== Mus musculus Syde1 (Rho GTPase-activating protein SYDE1) [Q9DBZ9] ==

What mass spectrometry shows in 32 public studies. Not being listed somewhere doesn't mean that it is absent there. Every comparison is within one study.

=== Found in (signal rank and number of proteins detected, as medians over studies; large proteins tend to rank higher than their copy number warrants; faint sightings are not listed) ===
• glomeruli — rank 2300 of 9700 (1 study)
• mesangial cells — rank 1700 of 3500 (1 study)
• kidney glomerulus — rank 2900 of 8800 (1 study)
• glomerulus — rank 3000 of 6300 (3 studies, 2400 to 3100)
• podocytes — rank 3500 of 7400 (1 study)
• primary myoblasts — rank 3500 of 6000 (1 study)
• fibroblasts — rank 4300 of 7900 (1 study)
• NIH-3T3 cells — rank 3900 of 6200 (2 studies, 3100 to 4600)
• muscle stem cells — rank 4100 of 6900 (1 study)
• cancer-associated fibroblasts — rank 3800 of 5500 (1 study)
• embryonic fibroblasts — rank 4600 of 7500 (6 studies, 3700 to 5100)
• brain endothelial cells — rank 4600 of 7200 (1 study)
• lung — rank 4900 of 8400 (5 studies, 2500 to 5500)
• kidney tubules — rank 4400 of 6600 (1 study)
• ML-1 cells — rank 4600 of 7000 (1 study)
• thoracic aorta — rank 5000 of 7900 (1 study)
• B16-F10 cells — rank 5100 of 7400 (1 study)
• hepatoma cells — rank 6000 of 8600 (1 study)

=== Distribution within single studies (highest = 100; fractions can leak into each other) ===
• mesangial cells 100, podocytes 32

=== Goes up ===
• cerulein-induced acute pancreatitis vs sham — pancreas of mice — 2.1x (n=6)

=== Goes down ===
• Clpp knockout vs control, both with non-targeting siRNA — immortalized mouse embryonic fibroblasts — quantified only in control (n=3)
• Clpp knockout plus Lonp1 knockdown vs control — immortalized mouse embryonic fibroblasts — quantified only in control (n=3)
• old (24 months) vs young (3 months) — whole lung of C57BL/6 mice — quantified only in young (n=4)
• Ndufs4 knockout vs non-targeting control — allograft tumors of mouse melanoma cells grown in C57BL/6 mice — 1.4x (n=4)

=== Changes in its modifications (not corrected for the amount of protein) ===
• S231 and/or S244 phosphorylation (Q9DBZ9): 32 °C vs 37 °C, both in 350 mOsm/l medium — quiescent primary lung fibroblasts from mice, grown to confluence in culture — 1.6x higher (n=2)